## si:dkey-238c7.16 Novel protein, Danio rerio

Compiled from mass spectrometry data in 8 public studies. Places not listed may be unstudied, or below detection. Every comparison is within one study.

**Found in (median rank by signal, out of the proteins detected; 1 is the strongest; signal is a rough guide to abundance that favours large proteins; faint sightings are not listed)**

larval trunk: rank 640 of 5700 (1 study)
PAC2 cells: rank 810 of 6400 (1 study)
embryo: rank 870 of 3800 (1 study)
endothelial cells: rank 620 of 2000 (1 study)
eye: rank 770 of 2700 (1 study)
ventricle: rank 2000 of 5000 (1 study)
atrium: rank 2100 of 5300 (1 study)
sperm: rank 2200 of 4700 (1 study)
liver: rank 3600 of 5200 (1 study)

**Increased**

zebrafish PAC2 embryonic cell line cultured cells; day 28 (late stationary phase) vs day 4 (early exponential phase): 2.7× (n=3)
zebrafish PAC2 embryonic cell line cultured cells; day 18 (early stationary phase) vs day 7 (mid-exponential phase): 2× (n=3)